== Rhizobium favelukesii gst7 Glutathione S-transferase ==

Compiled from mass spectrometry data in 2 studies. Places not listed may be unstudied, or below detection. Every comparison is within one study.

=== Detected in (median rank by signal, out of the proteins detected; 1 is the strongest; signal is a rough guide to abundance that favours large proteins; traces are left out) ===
- cultured cells [#390 of 3300 (1 study)]

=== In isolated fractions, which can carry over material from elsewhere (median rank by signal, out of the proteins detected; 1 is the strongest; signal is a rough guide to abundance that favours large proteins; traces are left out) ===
- cultured cells, membranes [#360 of 2800 (1 study)]
- cultured cells, cytosol [#430 of 1800 (1 study)]